== Ribosome-enriched pellets from mouse kidney compared with liver ==

Ribosomes were pelleted through a sucrose cushion by ultracentrifugation from kidney and liver homogenates of young adult male C57BL/6 mice. Because these pellets are crude, they carry many abundant non-ribosomal proteins of each tissue. Differences therefore largely mirror each organ's own proteome as well as any difference in ribosome-associated proteins.

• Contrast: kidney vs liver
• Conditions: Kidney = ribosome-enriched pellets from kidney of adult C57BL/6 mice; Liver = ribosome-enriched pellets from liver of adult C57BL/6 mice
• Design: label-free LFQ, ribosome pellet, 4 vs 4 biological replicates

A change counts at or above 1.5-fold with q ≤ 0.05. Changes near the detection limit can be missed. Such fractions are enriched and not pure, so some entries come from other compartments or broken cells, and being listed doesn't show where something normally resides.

Of 224 proteins tested, 24 were higher and 46 lower in “Kidney” than in “Liver”.

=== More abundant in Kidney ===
{"gene_name": "Akr1a1", "name": "Aldo-keto reductase family 1 member A1", "fold": "12x"}
{"gene_name": "Slc27a2", "name": "Long-chain fatty acid transport protein 2", "fold": "8.2x"}
{"gene_name": "Ehhadh", "name": "Peroxisomal bifunctional enzyme", "fold": "7.8x"}
{"gene_name": "Tubb2a", "name": "Tubulin beta-2A chain", "fold": "4.2x"}
{"gene_name": "Ywhaz", "name": "14-3-3 protein zeta/delta", "fold": "2.7x"}
{"gene_name": "Tpi1", "name": "Triosephosphate isomerase", "fold": "2.5x"}
{"gene_name": "Pkm", "name": "Pyruvate kinase PKM", "fold": "2.4x"}
{"gene_name": "Actg1/Actb", "name": "Actin, cytoplasmic 2", "fold": "2.3x"}
{"gene_name": "Ptbp1", "name": "Polypyrimidine tract-binding protein 1", "fold": "2x"}
{"gene_name": "Tubb4b", "name": "Tubulin beta-4B chain", "fold": "1.7x"}
{"gene_name": "Ppia", "name": "Peptidyl-prolyl cis-trans isomerase A", "fold": "1.6x"}

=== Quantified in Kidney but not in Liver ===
{"gene": "Prdx5", "protein": "Peroxiredoxin-5, mitochondrial", "replicates_detected": "4/4"}
{"gene": "Lrp2", "protein": "Low-density lipoprotein receptor-related protein 2", "replicates_detected": "4/4"}
{"gene": "Ldhb", "protein": "L-lactate dehydrogenase B chain", "replicates_detected": "4/4"}
{"gene": "Mep1a", "protein": "Meprin A subunit alpha", "replicates_detected": "4/4"}
{"gene": "Atp1a1", "protein": "Sodium/potassium-transporting ATPase subunit alpha-1", "replicates_detected": "4/4"}
{"gene": "Gpi", "protein": "Glucose-6-phosphate isomerase", "replicates_detected": "4/4"}
{"gene": "Vil1", "protein": "Villin-1", "replicates_detected": "4/4"}
{"gene": "Cyp4b1", "protein": "Cytochrome P450 4B1", "replicates_detected": "4/4"}
{"gene": "Mep1b", "protein": "Meprin A subunit beta", "replicates_detected": "4/4"}
{"gene": "Gk", "protein": "Glycerol kinase", "replicates_detected": "4/4"}
{"gene": "Akr1c21", "protein": "Aldo-keto reductase family 1 member C21", "replicates_detected": "4/4"}
{"gene": "Cndp2", "protein": "Cytosolic non-specific dipeptidase", "replicates_detected": "4/4"}
{"gene": "Prdx2", "protein": "Peroxiredoxin-2", "replicates_detected": "4/4"}

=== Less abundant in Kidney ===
{"gene": "Gstp1/Gstp2", "protein": "Glutathione S-transferase P 1", "fold": "9.1x"}
{"gene": "P4hb", "protein": "Protein disulfide-isomerase", "fold": "4.6x"}
{"gene": "Hspa5", "protein": "Endoplasmic reticulum chaperone BiP", "fold": "4.5x"}
{"gene": "Aldh1l1", "protein": "Cytosolic 10-formyltetrahydrofolate dehydrogenase", "fold": "3.9x"}
{"gene": "Hsp90b1", "protein": "Endoplasmin", "fold": "3.4x"}
{"gene": "Acly", "protein": "ATP-citrate synthase", "fold": "3.3x"}
{"gene": "Adh1", "protein": "Alcohol dehydrogenase 1", "fold": "3.1x"}
{"gene": "Ahcy", "protein": "Adenosylhomocysteinase", "fold": "3x"}
{"gene": "Gstm1", "protein": "Glutathione S-transferase Mu 1", "fold": "3x"}
{"gene": "Snd1", "protein": "Staphylococcal nuclease domain-containing protein 1", "fold": "2.7x"}
{"gene": "Asl", "protein": "Argininosuccinate lyase", "fold": "2.6x"}
{"gene": "Prdx6", "protein": "Peroxiredoxin-6", "fold": "2.2x"}
{"gene": "Csad", "protein": "Cysteine sulfinic acid decarboxylase", "fold": "2.2x"}
{"gene": "Got1", "protein": "Aspartate aminotransferase, cytoplasmic", "fold": "2.2x"}
{"gene": "Alyref/Alyref2", "protein": "THO complex subunit 4", "fold": "2.2x"}
{"gene": "Ass1", "protein": "Argininosuccinate synthase", "fold": "2.1x"}
{"gene": "Selenbp1/Selenbp2", "protein": "Methanethiol oxidase", "fold": "2x"}
{"gene": "Eif4a1", "protein": "Eukaryotic initiation factor 4A-I", "fold": "2x"}

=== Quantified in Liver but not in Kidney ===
{"symbol": "Bhmt", "name": "Betaine--homocysteine S-methyltransferase 1", "replicates_detected": "4/4"}
{"symbol": "Fabp1", "name": "Fatty acid-binding protein, liver", "replicates_detected": "4/4"}
{"symbol": "Cps1", "name": "Carbamoyl-phosphate synthase [ammonia], mitochondrial", "replicates_detected": "4/4"}
{"symbol": "Hpd", "name": "4-hydroxyphenylpyruvate dioxygenase", "replicates_detected": "4/4"}
{"symbol": "Arg1", "name": "Arginase-1", "replicates_detected": "4/4"}
{"symbol": "Ftcd", "name": "Formimidoyltransferase-cyclodeaminase", "replicates_detected": "4/4"}
{"symbol": "Pygl", "name": "Glycogen phosphorylase, liver form", "replicates_detected": "4/4"}
{"symbol": "Cyp2d10", "name": "Cytochrome P450 2D10", "replicates_detected": "4/4"}
{"symbol": "Cyp2f2", "name": "Cytochrome P450 2F2", "replicates_detected": "4/4"}
{"symbol": "Ugt2b17", "name": "UDP-glucuronosyltransferase 2B17", "replicates_detected": "4/4"}
{"symbol": "Aldh1a1", "name": "Aldehyde dehydrogenase 1A1", "replicates_detected": "4/4"}
{"symbol": "Ces3a", "name": "Carboxylesterase 3A", "replicates_detected": "4/4"}
{"symbol": "Ca3", "name": "Carbonic anhydrase 3", "replicates_detected": "4/4"}
{"symbol": "Fmo5", "name": "Flavin-containing monooxygenase 5", "replicates_detected": "4/4"}
{"symbol": "Rgn", "name": "Regucalcin", "replicates_detected": "4/4"}
{"symbol": "Agl", "name": "Protein Agl", "replicates_detected": "4/4"}
{"symbol": "Stbd1", "name": "Starch-binding domain-containing protein 1", "replicates_detected": "4/4"}
{"symbol": "Mat1a", "name": "S-adenosylmethionine synthase isoform type-1", "replicates_detected": "4/4"}
{"symbol": "Ugp2", "name": "UTP--glucose-1-phosphate uridylyltransferase", "replicates_detected": "4/4"}
{"symbol": "Ugt2b1", "name": "Protein Ugt2b1", "replicates_detected": "4/4"}
{"symbol": "Cyp2e1", "name": "Cytochrome P450 2E1", "replicates_detected": "4/4"}
{"symbol": "Slc27a5", "name": "Long-chain fatty acid transport protein 5", "replicates_detected": "4/4"}
{"symbol": "Ugdh", "name": "UDP-glucose 6-dehydrogenase", "replicates_detected": "4/4"}
{"symbol": "Cyp2c29", "name": "Cytochrome P450 2C29", "replicates_detected": "4/4"}
{"symbol": "Hnrnpa2b1", "name": "Heterogeneous nuclear ribonucleoproteins A2/B1", "replicates_detected": "4/4"}
{"symbol": "Dpys", "name": "Dihydropyrimidinase", "replicates_detected": "4/4"}
{"symbol": "Tmt1b", "name": "Thiol S-methyltransferase TMT1B", "replicates_detected": "4/4"}
{"symbol": "Xdh", "name": "Xanthine dehydrogenase/oxidase", "replicates_detected": "4/4"}

Brush-border and proximal tubule proteins (megalin/Lrp2, meprin A subunits, villin-1, Na+/K+-ATPase alpha-1) were detected only in kidney pellets. Urea-cycle enzymes and other hepatocyte proteins such as Cps1, Arg1, Bhmt and Fabp1 were detected only in liver. The four replicates of each tissue come from two mice.